end-3 Actin cytoskeleton-regulatory complex protein end-3 in Neurospora crassa [Q7S9V9]

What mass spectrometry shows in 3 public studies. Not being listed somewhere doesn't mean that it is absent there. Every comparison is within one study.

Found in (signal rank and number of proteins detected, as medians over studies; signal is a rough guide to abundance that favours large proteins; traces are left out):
* conidia | rank 1100 of 3600 (1 study)
* cultured cells | rank 1200 of 3200 (2 studies)
* mycelium | rank 1300 of 3600 (1 study)